## Pyruvate kinase (PKM) in Sus scrofa [A0A287B7L9]

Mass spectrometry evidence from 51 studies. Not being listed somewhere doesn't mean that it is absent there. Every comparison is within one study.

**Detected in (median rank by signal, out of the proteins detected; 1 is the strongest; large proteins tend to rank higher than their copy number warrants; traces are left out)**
- fermented sausage (Sus scrofa with Lactococcus lactis) [no. 4 of 1900 (1 study)]
- left atrium [no. 9 of 5200 (1 study)]
- left ventricle [no. 10 of 5000 (1 study)]
- pituitary gland [no. 12 of 6400 (1 study)]
- right ventricle [no. 13 of 5000 (1 study)]
- pancreatic ductal organoids [no. 17 of 8300 (1 study)]
- peripheral blood mononuclear cells [no. 10 of 2800 (1 study)]
- right atrium [no. 15 of 5200 (1 study)]
- caudate nucleus [no. 16 of 5100 (1 study)]
- skeletal muscle [no. 13 of 1900 (2 studies, 11 to 15)]
- cerebral cortex [no. 21 of 4600 (1 study)]
- granulosa cells [no. 23 of 3700 (2 studies, 17 to 29)]
- endometrium [no. 30 of 5100 (1 study)]
- skeletal muscle [no. 14 of 780 (1 study)]
- vocal fold [no. 23 of 1600 (1 study)]
- stomach pylorus [no. 32 of 3000 (1 study)]
- duodenum [no. 36 of 3500 (1 study)]
- airway leukocytes [no. 32 of 2400 (1 study)]
- heart left ventricle [no. 33 of 2400 (2 studies, 29 to 37)]
- proximal colon [no. 40 of 3500 (1 study)]
- jejunum [no. 41 of 3500 (1 study)]
- heart [no. 27 of 1400 (1 study)]
- longissimus dorsi muscle [no. 55 of 5100 (1 study)]
- anterior pituitary cells [no. 62 of 6400 (1 study)]
- lung [no. 52 of 4200 (2 studies, 41 to 63)]
- ileum [no. 53 of 3300 (1 study)]
- pancreas [no. 77 of 6500 (2 studies, 61 to 93)]
- lung lower lobe [no. 58 of 3200 (1 study)]
- heart [no. 54 of 2400 (1 study)]
- IPEC-J2 cells [no. 53 of 2000 (1 study)]
- cecum [no. 72 of 3500 (1 study)]
- lung upper lobe [no. 66 of 2900 (1 study)]
- distal colon [no. 72 of 3200 (1 study)]
- small intestine submucosa [no. 50 of 1300 (1 study)]
- artery [no. 66 of 2100 (1 study)]
- IPEC-J2 cells (Sus scrofa with Salmonella enterica) [no. 67 of 2100 (1 study)]
- bladder urothelium [no. 33 of 490 (1 study)]
- breast [no. 79 of 2200 (1 study)]
- kidney [no. 110 of 3300 (1 study)]
- stomach fundus [no. 92 of 2400 (1 study)]
- cerebral cortex [no. 13 of 44 (1 study)]
- articular cartilage [no. 53 of 520 (1 study)]
- lung [no. 140 of 2800 (2 studies, 65 to 220)]
- sperm [no. 160 of 1500 (2 studies, 94 to 220)]
- blood plasma [no. 160 of 1000 (1 study)]
- cerebrospinal fluid [no. 150 of 740 (1 study)]
- sperm [no. 280 of 1700 (1 study)]
- liver [no. 520 of 3700 (2 studies, 470 to 570)]
- glomerulus [no. 480 of 1400 (1 study)]
- oocytes [no. 680 of 1700 (1 study)]

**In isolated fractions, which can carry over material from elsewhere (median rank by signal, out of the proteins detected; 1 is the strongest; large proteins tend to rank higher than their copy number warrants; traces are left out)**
- meat exudate, peptides below 10 kDa [no. 9 of 99 (1 study)]
- artery, decellularized extracellular matrix [no. 45 of 2400 (1 study)]
- oviductal fluid, extracellular vesicles [no. 13 of 180 (1 study)]
- kidney, cytosol [no. 45 of 1600 (1 study)]
- gastric parietal cells, stimulation-associated vesicles [no. 64 of 2400 (1 study)]
- seminal plasma, extracellular vesicles [no. 54 of 1500 (4 studies, 36 to 180)]
- gastric parietal cells, tubulovesicles [no. 69 of 2400 (1 study)]
- blood plasma, depleted of abundant proteins [no. 130 of 1100 (1 study)]
- stomach, extracellular matrix [no. 110 of 560 (1 study)]
- breast, decellularized extracellular matrix [no. 250 of 1300 (1 study)]
- liver, cytosol [no. 260 of 1300 (1 study)]
- liver, microsomes [no. 340 of 1600 (1 study)]

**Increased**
- longissimus dorsi muscle of large-body Lijiang pigs; 6 months vs 0 months old, large-body Lijiang pigs: 19x (n=3)
- longissimus dorsi muscle of small-body Lijiang pigs; 6 months vs 0 months old, small-body Lijiang pigs: 14x (n=3)

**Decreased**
- skeletal muscle (tibialis cranialis) of 3.5-month-old pigs; Duchenne muscular dystrophy model (DMD exon 52 deletion) vs wild type: 2.2x (n=3)
- decellularized extracellular matrix from pig vocal fold vs native vocal fold tissue of pig; decellularized vs native tissue: 7.9x (n=6)